== Plasma membrane versus crude membrane fractions of human hCMEC/D3 brain endothelial cells (rows 1–273 of 546) ==

hCMEC/D3 is an immortalized human cerebral microvascular endothelial line used to model the blood-brain barrier. Proteins in an enriched plasma membrane fraction were compared with those in total crude membranes from the same cells, so proteins that are higher mark the cell surface and those that are lower mark internal compartments.

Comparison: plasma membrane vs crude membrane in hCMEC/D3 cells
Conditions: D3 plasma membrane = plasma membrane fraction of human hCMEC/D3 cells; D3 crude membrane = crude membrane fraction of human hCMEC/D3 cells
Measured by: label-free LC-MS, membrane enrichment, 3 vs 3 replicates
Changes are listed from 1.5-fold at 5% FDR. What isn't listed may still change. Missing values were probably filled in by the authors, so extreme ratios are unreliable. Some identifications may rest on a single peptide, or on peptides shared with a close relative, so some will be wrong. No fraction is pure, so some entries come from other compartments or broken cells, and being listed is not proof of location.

Of 2348 proteins tested, 285 were higher and 261 lower in “D3 plasma membrane” than in “D3 crude membrane”.

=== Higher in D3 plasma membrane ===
EPB41L5	15×, 3/3 agree, q=0.0002
FMNL3	4.7×, 3/3 agree, q=0.03
TSPAN4	2.9×, 3/3 agree, q=0.02
KIDINS220	2.6×, 3/3 agree, q=0.01
LRRC8A	2.6×, 3/3 agree, q=0.001
STEAP3	2.6×, 3/3 agree, q=0.0002
ATP11A	2.5×, 3/3 agree, q=0.006
ARVCF	2.3×, 3/3 agree, q=0.004
PVR	2.2×, 3/3 agree, q=0.005
ENPP1	2.2×, 3/3 agree, q=0.0002
MYO1B	2.2×, 3/3 agree, q=8e-05
SLC30A1	2.2×, 3/3 agree, q=8e-05
EMP3	2.2×, 3/3 agree, q=8e-05
SLC7A5	2.1×, 3/3 agree, q=8e-05
GYPC	2.1×, 3/3 agree, q=0.003
SYNGR2	2.1×, 3/3 agree, q=0.0001
JUP	2.1×, 3/3 agree, q=8e-05
PALS2	2.1×, 3/3 agree, q=0.0005
PRNP	2.1×, 3/3 agree, q=0.0001
ABCC1	2.1×, 3/3 agree, q=8e-05
SCRIB	2.1×, 3/3 agree, q=8e-05
MYO1C	2.1×, 3/3 agree, q=8e-05
TJP1	2.1×, 3/3 agree, q=0.0002
EPB41L1	2.1×, 3/3 agree, q=0.0008
CTNND1	2×, 3/3 agree, q=8e-05
DYSF	2×, 3/3 agree, q=8e-05
EPHB2	2×, 3/3 agree, q=0.0003
ABCC4	2×, 3/3 agree, q=0.0001
ADA	2×, 3/3 agree, q=0.008
CD58	2×, 3/3 agree, q=0.0001
ATP2B4	2×, 3/3 agree, q=0.001
SLC20A1	2×, 3/3 agree, q=0.0007
CD47	2×, 3/3 agree, q=9e-05
GNA13	2×, 3/3 agree, q=9e-05
ATP6V1A	2×, 3/3 agree, q=0.02
MYLK	2×, 3/3 agree, q=8e-05
AP2M1	2×, 3/3 agree, q=8e-05
BTN2A1	2×, 3/3 agree, q=0.009
PTPRA	2×, 3/3 agree, q=0.0009
SLC44A1	2×, 3/3 agree, q=0.006
MYADM	2×, 3/3 agree, q=8e-05
SLC2A1	2×, 3/3 agree, q=8e-05
SPTAN1	2×, 3/3 agree, q=8e-05
GNA11	2×, 3/3 agree, q=8e-05
CTNNB1	2×, 3/3 agree, q=8e-05
GNG12	2×, 3/3 agree, q=9e-05
CD274	1.9×, 3/3 agree, q=0.0002
ALCAM	1.9×, 3/3 agree, q=8e-05
CALM3	1.9×, 3/3 agree, q=0.0001
LRRC8C	1.9×, 3/3 agree, q=0.0004
CD81	1.9×, 3/3 agree, q=0.0003
TACSTD2	1.9×, 3/3 agree, q=9e-05
DAB2	1.9×, 3/3 agree, q=0.0001
UTRN	1.9×, 3/3 agree, q=8e-05
SFT2D2	1.9×, 3/3 agree, q=0.004
CTNNA1	1.9×, 3/3 agree, q=8e-05
SLC16A1	1.9×, 3/3 agree, q=0.0001
ITGA2	1.9×, 3/3 agree, q=9e-05
EFR3A	1.9×, 3/3 agree, q=8e-05
SLC3A2	1.9×, 3/3 agree, q=8e-05
GNAI2	1.9×, 3/3 agree, q=8e-05
SLC52A2	1.9×, 3/3 agree, q=0.05
PRKCA	1.9×, 3/3 agree, q=0.0006
GNAS	1.9×, 3/3 agree, q=0.0001
ATP1A1	1.9×, 3/3 agree, q=9e-05
GOLGA7	1.9×, 3/3 agree, q=0.0008
DOCK9	1.9×, 3/3 agree, q=0.0002
GNAQ	1.9×, 3/3 agree, q=0.0001
GNG2	1.9×, 3/3 agree, q=9e-05
ATP1B3	1.9×, 3/3 agree, q=8e-05
EPN2	1.9×, 3/3 agree, q=0.0006
DPP4	1.9×, 3/3 agree, q=0.0001
SLC31A1	1.9×, 3/3 agree, q=0.003
MPP1	1.9×, 3/3 agree, q=9e-05
CSRP1	1.9×, 3/3 agree, q=8e-05
NECTIN2	1.9×, 3/3 agree, q=8e-05
SLC1A5	1.9×, 3/3 agree, q=0.0001
MYOF	1.9×, 3/3 agree, q=8e-05
SLC16A3	1.9×, 3/3 agree, q=0.0001
GNB1	1.9×, 3/3 agree, q=0.0001
ITGA5	1.9×, 3/3 agree, q=9e-05
SPTBN1	1.9×, 3/3 agree, q=9e-05
AFDN	1.8×, 3/3 agree, q=0.0008
EPHA2	1.8×, 3/3 agree, q=0.0001
GNB4	1.8×, 3/3 agree, q=0.0002
PLAUR	1.8×, 3/3 agree, q=0.0004
CD59	1.8×, 3/3 agree, q=0.0002
F11R	1.8×, 3/3 agree, q=9e-05
GNB2	1.8×, 3/3 agree, q=9e-05
LRRC1	1.8×, 3/3 agree, q=0.03
PICALM	1.8×, 3/3 agree, q=8e-05
SNTB2	1.8×, 3/3 agree, q=0.0004
ATP2B1	1.8×, 3/3 agree, q=0.0001
NT5E	1.8×, 3/3 agree, q=0.0001
ADGRE5	1.8×, 3/3 agree, q=9e-05
SLC43A3	1.8×, 3/3 agree, q=0.0007
ENG	1.8×, 3/3 agree, q=0.0003
S100A10	1.8×, 3/3 agree, q=8e-05
PLP2	1.8×, 3/3 agree, q=0.0001
SLC2A3	1.8×, 3/3 agree, q=9e-05
CD276	1.8×, 3/3 agree, q=0.0002
ITGA1	1.8×, 3/3 agree, q=8e-05
RAP2B	1.8×, 3/3 agree, q=9e-05
ANPEP	1.8×, 3/3 agree, q=9e-05
SLC7A1	1.8×, 3/3 agree, q=0.0002
RFTN1	1.8×, 3/3 agree, q=0.0001
ANXA6	1.8×, 3/3 agree, q=8e-05
GNAI3	1.8×, 3/3 agree, q=0.0002
DLG1	1.8×, 3/3 agree, q=0.0001
RSPRY1	1.8×, 3/3 agree, q=0.03
SLC12A2	1.8×, 3/3 agree, q=0.0002
PANX1	1.8×, 3/3 agree, q=0.007
CLEC14A	1.8×, 3/3 agree, q=0.02
ERBIN	1.8×, 3/3 agree, q=0.001
PAG1	1.8×, 3/3 agree, q=0.008
AP2A2	1.8×, 3/3 agree, q=8e-05
SLC9A1	1.8×, 3/3 agree, q=0.0001
CAVIN1	1.8×, 3/3 agree, q=0.0002
CRIP2	1.8×, 3/3 agree, q=0.0001
CD44	1.8×, 3/3 agree, q=0.0001
ATP1B1	1.8×, 3/3 agree, q=9e-05
SNX9	1.8×, 3/3 agree, q=0.008
ICAM2	1.8×, 3/3 agree, q=0.0009
ACTB	1.8×, 3/3 agree, q=0.006
CD151	1.7×, 3/3 agree, q=0.0001
EPB41L3	1.7×, 3/3 agree, q=0.0003
ICAM1	1.7×, 3/3 agree, q=0.0001
BST1	1.7×, 3/3 agree, q=0.0002
FAM234A	1.7×, 3/3 agree, q=0.009
ADAM10	1.7×, 3/3 agree, q=0.007
FAS	1.7×, 3/3 agree, q=0.001
MCAM	1.7×, 3/3 agree, q=0.0001
PALM2AKAP2	1.7×, 3/3 agree, q=0.001
GLIPR1	1.7×, 3/3 agree, q=9e-05
RRAS	1.7×, 3/3 agree, q=0.0002
NRP1	1.7×, 3/3 agree, q=0.0001
FLOT1	1.7×, 3/3 agree, q=9e-05

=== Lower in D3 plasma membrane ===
IGF2BP1	14×, 3/3 agree, q=9e-05
DDX17	10×, 3/3 agree, q=0.01
AP2S1	6.8×, 3/3 agree, q=0.0008
AKAP8	6.1×, 3/3 agree, q=0.0009
CRELD2	4.9×, 3/3 agree, q=0.02
DCXR	4.8×, 3/3 agree, q=0.05
UBE4A	4.6×, 3/3 agree, q=0.004
LGALS1	4.5×, 3/3 agree, q=8e-05
MCM2	4.1×, 3/3 agree, q=0.006
PABPN1	4×, 3/3 agree, q=0.05
GALC	3.9×, 3/3 agree, q=0.02
CNBP	3.5×, 3/3 agree, q=0.01
ERH	3.4×, 3/3 agree, q=8e-05
SRSF1	3×, 3/3 agree, q=0.0003
POGLUT1	2.7×, 3/3 agree, q=0.003
PSPC1	2.6×, 3/3 agree, q=0.008
PLIN2	2.6×, 3/3 agree, q=0.04
SRSF7	2.5×, 3/3 agree, q=0.0004
HNRNPC	2.5×, 3/3 agree, q=0.0001
PRPS1	2.5×, 3/3 agree, q=8e-05
DCAKD	2.4×, 3/3 agree, q=0.003
TRIM28	2.4×, 3/3 agree, q=0.0004
HNRNPF	2.4×, 3/3 agree, q=8e-05
EFEMP1	2.3×, 3/3 agree, q=0.002
MATR3	2.3×, 3/3 agree, q=0.0002
PLAA	2.3×, 3/3 agree, q=0.04
KHSRP	2.2×, 3/3 agree, q=9e-05
HNRNPA2B1	2.2×, 3/3 agree, q=0.0001
SNCA	2.1×, 3/3 agree, q=0.001
GORASP2	2.1×, 3/3 agree, q=0.0003
ELAVL1	2.1×, 3/3 agree, q=0.0008
RPL10	2.1×, 3/3 agree, q=0.0001
SNRPD2	2.1×, 3/3 agree, q=0.0004
EWSR1	2.1×, 3/3 agree, q=0.0006
PLOD1	2.1×, 3/3 agree, q=8e-05
HNRNPDL	2.1×, 3/3 agree, q=0.0005
SRSF3	2.1×, 3/3 agree, q=9e-05
NCL	2.1×, 3/3 agree, q=8e-05
ARF4	2.1×, 3/3 agree, q=8e-05
HNRNPL	2×, 3/3 agree, q=0.04
CAPRIN1	2×, 3/3 agree, q=0.0003
ALG12	2×, 3/3 agree, q=0.03
KTN1	2×, 3/3 agree, q=8e-05
LSG1	2×, 3/3 agree, q=0.001
ATP13A1	2×, 3/3 agree, q=0.0008
NPC2	2×, 3/3 agree, q=0.002
QARS1	2×, 3/3 agree, q=0.001
NPM1	2×, 3/3 agree, q=8e-05
PABPC4	2×, 3/3 agree, q=0.02
MANBAL	2×, 3/3 agree, q=0.002
RRBP1	2×, 3/3 agree, q=8e-05
USO1	2×, 3/3 agree, q=0.001
BET1	2×, 3/3 agree, q=0.0007
EMC6	2×, 3/3 agree, q=0.02
RBMX	2×, 3/3 agree, q=0.03
DAZAP1	2×, 3/3 agree, q=0.0007
MTDH	2×, 3/3 agree, q=8e-05
CDK5RAP3	1.9×, 3/3 agree, q=8e-05
MYDGF	1.9×, 3/3 agree, q=0.0002
AIMP2	1.9×, 3/3 agree, q=0.0001
SRP68	1.9×, 3/3 agree, q=0.05
HNRNPH1	1.9×, 3/3 agree, q=8e-05
PABPC1	1.9×, 3/3 agree, q=9e-05
DDX39B	1.9×, 3/3 agree, q=0.0005
TMEM214	1.9×, 3/3 agree, q=0.0006
U2AF1	1.9×, 3/3 agree, q=0.0006
PDIA4	1.9×, 3/3 agree, q=8e-05
TOP1	1.9×, 3/3 agree, q=0.05
SUMO2	1.9×, 3/3 agree, q=0.0006
SNRPD1	1.9×, 3/3 agree, q=0.0002
SEC61B	1.9×, 3/3 agree, q=8e-05
HNRNPK	1.9×, 3/3 agree, q=8e-05
CTSZ	1.9×, 3/3 agree, q=0.0001
TMEM33	1.8×, 3/3 agree, q=0.03
COPB2	1.8×, 3/3 agree, q=9e-05
HNRNPA3	1.8×, 3/3 agree, q=0.0003
FUS	1.8×, 3/3 agree, q=0.0002
UFL1	1.8×, 3/3 agree, q=9e-05
PRKCSH	1.8×, 3/3 agree, q=9e-05
TXNDC5	1.8×, 3/3 agree, q=0.0002
IGF2BP3	1.8×, 3/3 agree, q=0.0003
PDIA3	1.8×, 3/3 agree, q=8e-05
PRPSAP2	1.8×, 3/3 agree, q=0.02
PDIA6	1.8×, 3/3 agree, q=9e-05
FNDC3B	1.8×, 3/3 agree, q=9e-05
PRPF19	1.8×, 3/3 agree, q=0.002
VIM	1.8×, 3/3 agree, q=0.0001
CKAP4	1.8×, 3/3 agree, q=9e-05
LRRC59	1.8×, 3/3 agree, q=0.0001
RCN2	1.8×, 3/3 agree, q=0.0002
CRTAP	1.8×, 3/3 agree, q=0.02
CTSB	1.8×, 3/3 agree, q=0.0003
AIMP1	1.8×, 3/3 agree, q=0.002
SAR1A	1.8×, 3/3 agree, q=0.0008
LARS1	1.8×, 3/3 agree, q=0.0008
P4HA1	1.8×, 3/3 agree, q=0.0002
FNDC3A	1.8×, 3/3 agree, q=0.003
P3H1	1.8×, 3/3 agree, q=0.008
CLCC1	1.8×, 3/3 agree, q=0.0007
NOP2	1.8×, 3/3 agree, q=0.002
MESD	1.8×, 3/3 agree, q=0.0007
PTBP1	1.8×, 3/3 agree, q=8e-05
EMC10	1.8×, 3/3 agree, q=0.01
H2BC14	1.8×, 3/3 agree, q=0.006
ILF2	1.8×, 3/3 agree, q=0.0008
EMC8	1.8×, 3/3 agree, q=0.0001
SSR1	1.8×, 3/3 agree, q=9e-05
HSPA5	1.8×, 3/3 agree, q=0.0001
TBL2	1.8×, 3/3 agree, q=8e-05
NCLN	1.8×, 3/3 agree, q=0.0006
VMA21	1.8×, 3/3 agree, q=0.008
TWSG1	1.8×, 3/3 agree, q=0.003
NUDT21	1.7×, 3/3 agree, q=0.004
RCN1	1.7×, 3/3 agree, q=0.0002
NONO	1.7×, 3/3 agree, q=0.0001
FXR1	1.7×, 3/3 agree, q=0.0002
HNRNPA1	1.7×, 3/3 agree, q=0.0001
HDLBP	1.7×, 3/3 agree, q=0.002
APOL2	1.7×, 3/3 agree, q=0.0001
EEF1E1	1.7×, 3/3 agree, q=8e-05
UBAP2L	1.7×, 3/3 agree, q=0.0004
SSR3	1.7×, 3/3 agree, q=0.0001
SEC61G	1.7×, 3/3 agree, q=0.0003
COLGALT1	1.7×, 3/3 agree, q=8e-05
HSP90B1	1.7×, 3/3 agree, q=0.0001
PBXIP1	1.7×, 3/3 agree, q=0.01
FKBP10	1.7×, 3/3 agree, q=8e-05
DPY19L1	1.7×, 3/3 agree, q=0.02
SSR4	1.7×, 3/3 agree, q=8e-05
G3BP1	1.7×, 3/3 agree, q=0.002
ERAP1	1.7×, 3/3 agree, q=0.0001
MXRA7	1.7×, 3/3 agree, q=0.009
STT3A	1.7×, 3/3 agree, q=8e-05
HYOU1	1.7×, 3/3 agree, q=0.0001
FKBP7	1.7×, 3/3 agree, q=0.03
ILF3	1.7×, 3/3 agree, q=0.0001

Surface transporters (SLC7A5 with its partner SLC3A2, ABCC1, ABCC4) and junction proteins (TJP1, JUP, CTNND1, SCRIB) are enriched in the plasma membrane fraction. Nuclear RNA-binding proteins such as DDX17, hnRNPs and SRSF splicing factors are depleted.